HCLS1-associated protein X-1 (Hax1) in Rattus norvegicus

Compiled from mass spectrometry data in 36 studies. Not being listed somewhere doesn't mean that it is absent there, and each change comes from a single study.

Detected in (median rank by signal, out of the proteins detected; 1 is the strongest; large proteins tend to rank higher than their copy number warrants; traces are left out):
- atrial cardiomyocytes	rank 1200 of 4400 (1 study)
- oligodendrocyte precursor cells	rank 1600 of 3400 (1 study)
- visual cortex	rank 1300 of 1900 (1 study)
- frontal cortex	rank 2200 of 4800 (1 study)
- kidney tubules	rank 2500 of 5900 (1 study)
- INS-1 cells	rank 2300 of 5000 (1 study)
- RCS cells	rank 1900 of 3400 (1 study)
- heart	rank 2500 of 4600 (5 studies, 2200 to 2900)
- cardiomyocytes	rank 2300 of 4000 (1 study)
- liver	rank 2400 of 4300 (4 studies, 1800 to 2800)
- INS-1 832/13 cells	rank 2100 of 3200 (1 study)
- cerebellum molecular layer	rank 2700 of 5100 (1 study)
- glomerulus	rank 3000 of 6200 (1 study)
- prostate	rank 2400 of 3900 (1 study)
- cerebellar white matter	rank 2800 of 4900 (1 study)
- heart left ventricle	rank 2500 of 3900 (1 study)
- bone marrow mesenchymal stromal cells	rank 3600 of 7300 (1 study)
- kidney	rank 3700 of 7600 (2 studies, 3400 to 3900)
- right ventricle	rank 3200 of 5300 (1 study)
- NR8383 cells	rank 3500 of 6000 (1 study)
- left ventricle	rank 3300 of 5400 (1 study)
- hippocampus	rank 4100 of 8000 (3 studies, 3100 to 4900)
- heart primordium	rank 3900 of 7200 (1 study)
- spermatocytes	rank 3000 of 4300 (1 study)
- submandibular gland	rank 3200 of 4700 (1 study)
- neurointermediate lobe of pituitary	rank 4200 of 7400 (2 studies, 4100 to 4300)
- spinal cord	rank 3700 of 5700 (2 studies, 3000 to 4500)
- left atrium	rank 3700 of 5600 (1 study)
- primitive heart tube	rank 4200 of 7100 (1 study)
- INS-1E cells	rank 5200 of 10000 (1 study)
- cultured neuronal cells	rank 4200 of 6300 (1 study)

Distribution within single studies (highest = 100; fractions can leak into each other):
- fractions of INS-1E cells: membranes 100, nucleus 43, whole 40, cytoplasm 4

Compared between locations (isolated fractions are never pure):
- Rattus norvegicus INS-1E cells | cytoplasm vs total lysate | 14x lower (n=3)
- Rattus norvegicus INS-1E cells | membrane fraction vs total lysate | 2x higher (n=3)